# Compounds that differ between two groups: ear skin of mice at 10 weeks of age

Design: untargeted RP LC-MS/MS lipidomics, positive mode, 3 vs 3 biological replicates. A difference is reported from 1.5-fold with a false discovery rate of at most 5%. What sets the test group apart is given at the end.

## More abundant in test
Metabolite,Factor,Replicates agreeing,q
PC P-38:3,12×,3/3,0.0003
PC P-36:2,8.3×,3/3,0.003
PC P-36:1,7.3×,3/3,0.001
BMP 22:6_22:6,6.6×,3/3,9e-05
PC P-34:1,6.2×,3/3,0.001
LPC 18:2,6.1×,3/3,0.0004
PC P-38:2,5.7×,3/3,0.0002
BMP 20:5_22:6,5.4×,3/3,0.0004
PC P-36:0,5.2×,3/3,0.0006
BMP 22:5_22:6,5.2×,3/3,4e-05
LPC 24:2,4.8×,3/3,0.0001
PC P-34:0,4.7×,3/3,0.0003
LPC 22:6,4.7×,3/3,0.001
BMP 18:2_22:6,4.5×,3/3,0.0003
PC P-36:3,4.5×,3/3,0.0005
PE 16:0_16:0,4.3×,3/3,0.0005
CE 20:4,4.2×,3/3,0.004
BMP 20:4_22:6,4.2×,3/3,0.003
PC P-22:0,4×,3/3,0.0002
PC P-38:4,3.7×,3/3,0.0005
PC P-32:0,3.7×,3/3,0.0005
PC P-40:4,3.7×,3/3,0.0002
LPC 24:1,3.7×,3/3,0.0002
SM 14:0;O2/20:0,3.4×,3/3,0.0008
LPC 20:0,3.3×,3/3,0.0003
PC P-42:4,3.3×,3/3,0.0005
PC 18:2_24:2,3.3×,3/3,0.001
PC P-16:0/22:5,3.3×,3/3,0.0003
DG 42:0,3.2×,3/3,0.001
PC P-18:0,3.1×,3/3,0.0003
LPC 22:0,3.1×,3/3,8e-05
CAR 20:2,3×,3/3,0.002
BMP 20:3_22:6,2.9×,3/3,0.002
LPC 18:0,2.8×,3/3,0.0002
CAR 18:1,2.8×,3/3,0.006
CAR 20:4,2.7×,3/3,0.0008
PC 22:1_18:2,2.7×,3/3,0.0002
CAR 16:1,2.6×,3/3,0.03
CAR 18:2,2.6×,3/3,0.02
PC P-20:0,2.6×,3/3,0.0004
CE 18:2,2.6×,3/3,0.005
PG 18:0_18:1,2.6×,3/3,0.0002
CAR 16:0,2.6×,3/3,0.001
CAR 22:5,2.5×,3/3,0.005
CAR 22:6,2.5×,3/3,0.01
PC 24:1_18:2,2.4×,3/3,0.0003
PC 18:0_22:4,2.4×,3/3,0.0002
PC 29:0,2.4×,3/3,0.02
PC 22:0_18:2,2.4×,3/3,0.0004
PC 18:0_20:3,2.3×,3/3,0.0001
BMP 18:1_22:6,2.3×,3/3,0.0004
PC 16:0_18:0,2.3×,3/3,7e-05
SM 42:3;O2,2.3×,3/3,0.0007
PC P-36:5,2.2×,3/3,0.002
PC 18:0_20:4,2.2×,3/3,8e-05
PC 20:2_20:4,2.1×,3/3,0.0002
CAR 18:0,2.1×,3/3,0.005
PC 18:2_20:2,2.1×,3/3,0.0003
CAR 22:0,2.1×,3/3,0.002
CAR 20:1,2.1×,3/3,0.007
PC 34:4,2.1×,3/3,0.001
PC 38:4,2.1×,3/3,0.0007
PC 18:0_22:5,2.1×,3/3,0.0003
PC 20:1_18:2,2×,3/3,8e-05
PC 18:2_20:4,2×,3/3,0.0003
LPC 23:0,2×,3/3,0.0007
PE 18:0_18:2,2×,3/3,0.004
PE 40:3,1.9×,3/3,0.006
PE P-18:0/20:3,1.9×,3/3,0.02
PE 16:0_20:4,1.8×,3/3,0.0003
LPC 16:0,1.8×,3/3,0.005
PC 14:0_14:0,1.8×,3/3,0.002
PC 16:0_18:2,1.8×,3/3,0.0006
PE 18:0_22:4,1.8×,3/3,0.001
SM 34:2;O2,1.8×,3/3,0.007
PE 16:0_18:2,1.8×,3/3,0.001
PE P-20:0/20:4,1.7×,3/3,0.001
PE 18:0_22:5,1.7×,3/3,0.001
SM 34:1;O2,1.7×,3/3,0.0005
PC 36:0,1.7×,3/3,0.001
PC 19:0_18:2,1.7×,3/3,0.003
PE P-18:0/22:4,1.7×,3/3,0.002

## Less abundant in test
Compound,Factor,Replicates agreeing,q
TG 44:0,130×,2/2,4e-05
TG 18:0_18:1_22:1,19×,3/3,0.01
TG 16:1_16:4_18:2,18×,3/3,0.0004
TG 17:1_18:1_20:4,12×,2/2,0.0005
TG 16:0_18:1_20:0,12×,3/3,0.004
TG 18:1_20:1_22:1,11×,3/3,0.003
PE 16:1_16:1,10×,3/3,0.006
CE 19:0,9.2×,3/3,0.0007
TG 18:1_20:1_20:1,8.7×,3/3,0.002
TG 16:0_16:0_22:6,8.6×,3/3,0.007
TG 18:2_20:1_22:1,8.3×,3/3,0.003
CE 20:0,8.2×,3/3,0.0005
TG 46:0,8.2×,3/3,9e-05
TG 16:0_18:1_22:1,7.7×,3/3,0.002
TG 18:1_18:2_22:1,7.2×,3/3,0.001
TG 18:2_20:2_22:1,7.1×,3/3,0.004
TG 47:4,6.8×,3/3,0.0001
TG 18:1_18:1_20:1,6.3×,3/3,0.0006
TG 18:1_19:1_20:1,6.3×,3/3,0.002
TG 18:2_20:3_22:1,5.7×,3/3,0.002
PE 24:0_20:4,5.6×,3/3,0.004
TG 18:1_18:1_19:0,5.4×,3/3,0.002
TG 18:2_18:2_22:1,5.4×,3/3,0.0009
TG 18:1_18:1_19:1,5.3×,3/3,0.0007
TG 18:0_18:1_18:1,5.3×,3/3,0.0007
TG 15:0_16:0_18:1,5.3×,3/3,0.002
TG 18:1_18:2_21:1,5.2×,3/3,0.0006
TG 18:1_18:2_20:1,5.1×,3/3,0.0002
TG 18:2_18:3_22:6,5.1×,3/3,4e-05
TG 46:4,5.1×,3/3,4e-05
TG 48:5,4.9×,3/3,4e-05
TG 16:0_18:1_22:4,4.9×,3/3,8e-05
TG 18:1_18:2_20:2,4.8×,3/3,8e-05
TG 48:4,4.4×,3/3,4e-05
TG 16:0_18:0_18:1,4.4×,3/3,0.0006
CE 22:0,4.4×,3/3,0.006
TG 16:1_18:3_22:6,4.3×,3/3,4e-05
TG 42:1,4.2×,3/3,4e-05
TG 18:1_18:1_18:1,4.2×,3/3,0.0001
TG 47:3,4.1×,3/3,0.0006
TG 16:1_16:1_18:3,4.1×,3/3,4e-05
TG 18:1_18:1_22:6,4×,3/3,0.0004
TG 16:0_18:1_19:0,4×,3/3,0.002
TG 44:3,4×,3/3,9e-05
TG 16:1_16:1_20:5,4×,3/3,7e-05
TG 18:2_20:3_22:6,4×,3/3,0.0002
TG 14:1_16:1_22:6,4×,3/3,0.0001
TG 18:1_18:2_19:1,4×,3/3,0.0002
TG 17:0_18:1_18:1,3.9×,3/3,0.0008
TG 44:4,3.9×,3/3,4e-05
TG 17:1_18:1_18:1,3.9×,3/3,0.0002
TG 18:2_18:2_22:6,3.8×,3/3,4e-05
TG 18:1_18:1_22:4,3.8×,3/3,0.005
TG 14:0_18:3_22:6,3.8×,3/3,7e-05
TG 42:2,3.8×,3/3,4e-05
TG 18:1_18:1_18:2,3.8×,3/3,4e-05
TG 18:1_22:6_22:6,3.8×,3/3,0.0009
TG 16:1_18:1_22:6,3.7×,3/3,0.0001
TG 16:1_16:1_22:6,3.7×,3/3,6e-05
TG 46:3,3.7×,3/3,0.0002
TG 46:5,3.7×,3/3,4e-05
TG 16:1_16:1_17:2,3.7×,3/3,0.0002
TG 18:2_18:2_18:2,3.7×,3/3,4e-05
TG 18:2_20:1_22:5,3.6×,3/3,0.001
CE 20:1,3.6×,3/3,0.003
TG 18:1_18:2_20:4,3.6×,3/3,0.0002
TG 18:1_18:2_18:2,3.6×,3/3,4e-05
TG 44:2,3.5×,3/3,6e-05
TG 18:1_20:1_22:5,3.4×,3/3,0.003
TG 16:0_18:1_18:1,3.4×,3/3,7e-05
TG 16:1_20:5_22:6,3.4×,3/3,0.0006
TG 16:1_18:2_18:3,3.4×,3/3,4e-05
TG 16:1_16:1_18:2,3.4×,3/3,4e-05
TG 18:1_18:2_20:3,3.4×,3/3,8e-05
TG 42:3,3.2×,3/3,0.0008
TG 18:2_22:6_22:6,3.2×,3/3,0.0004
TG 44:1,3.1×,3/3,4e-05
TG 16:0_18:1_22:5,3.1×,3/3,0.001
TG 17:1_18:1_18:2,3.1×,3/3,6e-05
CE 18:1,3×,3/3,0.007
TG 48:3,3×,3/3,8e-05
TG 16:1_18:2_22:6,3×,3/3,8e-05
TG 16:0_16:0_18:1,3×,3/3,4e-05
TG 16:0_16:1_20:5,3×,3/3,0.0005
TG 16:0_18:1_18:2,3×,3/3,8e-05
TG 18:1_18:2_22:6,2.9×,3/3,0.0003
TG 47:2,2.9×,3/3,0.001
TG 16:1_17:1_18:2,2.9×,3/3,0.0001
TG 16:1_16:1_17:1,2.9×,3/3,0.001
TG 18:2_18:2_18:3,2.9×,3/3,0.001
TG 18:1_18:1_22:5,2.8×,3/3,0.003
TG 16:1_18:1_18:2,2.8×,3/3,4e-05
TG 16:0_17:1_18:1,2.8×,3/3,0.0004
TG 46:2,2.8×,3/3,5e-05
TG 16:1_17:1_18:1,2.8×,3/3,0.0005
TG 16:0_16:1_22:6,2.7×,3/3,0.0001
TG 16:1_16:1_18:1,2.7×,3/3,0.0001
TG 16:0_17:0_18:1,2.7×,3/3,0.0008
TG 16:0_18:1_22:6,2.7×,3/3,0.0004
CE 22:1,2.7×,3/3,0.03
TG 16:0_16:1_18:1,2.6×,3/3,8e-05
TG 18:1_20:5_22:6,2.6×,3/3,0.0004
PE 17:0_18:1,2.6×,3/3,0.002
TG 15:0_16:1_18:1,2.6×,3/3,0.002
TG 14:0_16:0_16:1,2.5×,3/3,4e-05
TG 17:1_17:2_19:2,2.5×,3/3,0.0004
TG 16:0_16:1_16:1,2.5×,3/3,7e-05
TG 48:1,2.5×,3/3,4e-05
TG 17:1_18:2_22:6,2.5×,3/3,0.0001
TG 16:0_18:2_22:6,2.5×,3/3,0.002
PC 25:0_18:1,2.5×,3/3,0.0003
PE 18:1_20:1,2.4×,3/3,0.0005
PE 15:0_18:1,2.1×,3/3,0.0005
TG 16:0_22:6_22:6,2.1×,3/3,0.02
DG 35:3,1.9×,3/3,0.004
PE P-17:0/18:1,1.9×,3/3,0.003
SM 43:1;O2,1.9×,3/3,0.003
PE 16:1_18:1,1.8×,3/3,0.03
SM 14:0;O2/19:1,1.7×,3/3,0.002
PE 18:1_22:1,1.7×,3/3,0.002
DG 36:5,1.7×,3/3,0.04
DG 30:1,1.7×,3/3,0.009
DG 30:2,1.7×,3/3,0.01
PC 26:0_18:1,1.6×,3/3,0.02
DG 32:2,1.6×,3/3,0.01
PC 23:0_18:1,1.6×,3/3,0.001
LPC 26:0,1.6×,3/3,0.002
SM 41:2;O2,1.6×,3/3,0.002
PE 18:1_18:1,1.5×,3/3,0.001
SM 32:1;O2,1.5×,3/3,0.007

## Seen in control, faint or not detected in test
Name,Replicates detected
TG 48:0,3/3
TG 42:0,3/3
TG 45:2,3/3
TG 40:0,3/3
TG 45:1,3/3
TG 16:1_22:6_22:6,3/3
CE 16:1,3/3
CE 17:1,3/3
PC P-38:0,3/3

What differed: Spade vs wild type at 10 weeks. Spade mice carry a single amino acid change that keeps the kinase Jak1 active. By 10 weeks they have established atopic-like dermatitis, with raised IgE and Th2 cytokines such as IL-4 and IL-13, and thickened, inflamed ear skin. Whole ears from Spade and age-matched wild-type mice were profiled by untargeted reversed-phase LC-MS/MS in positive ion mode.

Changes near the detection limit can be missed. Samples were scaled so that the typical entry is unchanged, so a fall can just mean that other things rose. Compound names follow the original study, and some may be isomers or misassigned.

Ether-linked phosphatidylcholines (PC P-38:3, PC P-36:2, PC P-36:1) rise strongly, along with bis(monoacylglycero)phosphates carrying 22:6, a lysosomal lipid class, and several lysophosphatidylcholines. Triacylglycerols fall broadly, and CE 16:1 and CE 17:1 are not detected in Spade ears. Whole, inflamed ears were analysed, so infiltrating immune cells and loss of fatty or sebaceous tissue probably account for much of the pattern, rather than changes within skin cells alone.